**Salmo salar MYL6 – Myosin light polypeptide 6 [B5XGW1]**

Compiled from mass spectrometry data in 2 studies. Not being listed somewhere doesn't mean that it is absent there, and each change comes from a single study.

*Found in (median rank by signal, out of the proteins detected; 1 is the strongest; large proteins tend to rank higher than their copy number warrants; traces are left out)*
cerebellum | #370 of 9300 (1 study)
skin mucus | #120 of 860 (1 study)
medulla oblongata | #460 of 9100 (1 study)
optic tectum | #780 of 9400 (1 study)
telencephalon | #840 of 9700 (1 study)
pituitary gland | #880 of 9400 (1 study)